## ESYT2 – Extended synaptotagmin 2 in Canis lupus

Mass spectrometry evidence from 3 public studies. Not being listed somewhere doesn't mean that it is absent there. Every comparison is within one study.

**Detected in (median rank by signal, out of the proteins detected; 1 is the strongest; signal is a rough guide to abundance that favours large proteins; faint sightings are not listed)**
endothelial colony-forming cells; rank 1500 of 7200 (1 study)
mammary tumor; rank 980 of 2000 (1 study)

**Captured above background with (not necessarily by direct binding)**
anti-GFP pull-downs from MDCK-C7 cells expressing tagged human claudins or GFP | claudin 10b pull-down vs GFP alone | 3-fold (n=4)
anti-GFP pull-downs from MDCK-C7 cells expressing tagged human claudins or GFP | claudin 12 pull-down vs GFP alone | 2.1-fold (n=4)